# Tc00.1047053458015.4, Uncharacterized protein in Trypanosoma cruzi

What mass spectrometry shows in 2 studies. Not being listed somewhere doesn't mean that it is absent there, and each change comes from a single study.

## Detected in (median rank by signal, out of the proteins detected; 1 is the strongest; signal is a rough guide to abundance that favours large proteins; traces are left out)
  amastigotes; rank 670 of 4700 (1 study)
  epimastigotes; rank 870 of 7500 (1 study)
  trypomastigotes; rank 800 of 3400 (1 study)
  cultured cells; rank 1200 of 1900 (1 study)